NFAT activation molecule 1 (Nfam1) in Mus musculus [Q8R4V1]

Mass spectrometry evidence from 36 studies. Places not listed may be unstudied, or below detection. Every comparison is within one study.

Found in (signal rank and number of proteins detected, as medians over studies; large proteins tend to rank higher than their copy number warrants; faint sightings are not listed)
liver-recruited macrophages  rank 1300 of 4600 (1 study)
peritoneal macrophages  rank 1900 of 6800 (1 study)
splenic red pulp macrophages  rank 1900 of 6400 (1 study)
bone marrow neutrophils  rank 1700 of 3800 (2 studies, 1500 to 1900)
bone marrow monocytes  rank 1900 of 4100 (1 study)
immortalized bone marrow-derived macrophages  rank 2200 of 4300 (2 studies, 2100 to 2400)
cultured microglia  rank 3100 of 7000 (1 study)
bone marrow inflammatory monocytes  rank 3400 of 6700 (1 study)
lineage-negative bone marrow cells  rank 2600 of 4000 (1 study)
preosteoclasts  rank 3100 of 5600 (1 study)
immortalized macrophages  rank 3000 of 4900 (1 study)
blood myeloid cells  rank 3400 of 6000 (1 study)
lung neutrophils  rank 2800 of 4200 (1 study)
microglia  rank 3700 of 6700 (6 studies, 3200 to 5900)
CD8+ T cells  rank 4100 of 7700 (1 study)
bone marrow-derived macrophages  rank 3800 of 6300 (5 studies, 3000 to 5200)
spinal cord macrophages  rank 4600 of 8400 (1 study)
bone marrow  rank 4400 of 7600 (2 studies, 4400 to 4500)
RAW264.7 cells  rank 4100 of 6200 (1 study)
blood progenitor cells  rank 4900 of 8300 (1 study)
spleen  rank 4700 of 7400 (2 studies, 4500 to 4900)
BV-2 cells  rank 5600 of 8100 (1 study)

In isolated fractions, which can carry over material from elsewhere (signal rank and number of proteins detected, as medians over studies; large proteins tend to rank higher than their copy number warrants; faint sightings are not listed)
bone marrow, membranes  rank 2500 of 8500 (1 study)

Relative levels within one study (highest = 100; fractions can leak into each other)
cultured microglia 100, microglia 71, BV-2 cells 18

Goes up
Compound 27 Elovl1 inhibitor (5 days) vs vehicle — cytoplasmic fraction of bone marrow cells from INR leukemic mice co-cultured with bone marrow endothelial cells — 1.8x (n=3)
bleomycin (21 days) vs PBS, in wild type — lung of adult C57BL/6J mice — 1.4x (n=3)

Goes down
GATA-2 -77 enhancer mutant vs wild type — FACS-sorted blood progenitor cells from mice — 1.5x (n=3)
LPS (6 h) vs untreated — immortalized mouse macrophages (wild type) — 2x (n=3)
APP NL-G-F knock-in vs wild type, 12 months old — CD11b-positive microglia isolated from cerebrum of mice — 2.6x (n=3)
IFN-γ and LPS (24 h) vs untreated — mouse RAW264.7 macrophage cell line — 4.9x (n=3, technical repeats)
IFN-γ activation vs resting — phagosomes isolated from RAW264.7 mouse macrophages — 2.3x (n=3)
Psmb7 knockout vs ROSA control knockout, both stimulated with LPS — RAW264.7-Dox-Cas9 mouse macrophage cells with Cas9 induced by doxycycline — 1.6x (n=3)

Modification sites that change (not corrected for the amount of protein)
S241 phosphorylation (Q8R4V1): quizartinib (24 h) vs untreated — mouse Ba/F3 cells expressing FLT3-ITD with the insertion in the juxtamembrane domain — 3.1x higher (n=4)